# Chlorocebus sabaeus OTUB1 (Ubiquitin thioesterase) [A0A0D9R3I8]

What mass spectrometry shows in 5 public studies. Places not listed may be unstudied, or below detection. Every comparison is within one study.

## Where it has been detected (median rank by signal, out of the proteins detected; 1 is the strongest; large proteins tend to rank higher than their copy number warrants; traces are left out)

- Vero E6 cells — no. 800 of 5100 (2 studies, 660 to 940)
- Vero E6 cells (Chlorocebus sabaeus with Severe acute respiratory syndrome coronavirus 2) — no. 920 of 4300 (4 studies, 680 to 1000)
- COS-7 cells — no. 1300 of 7900 (1 study)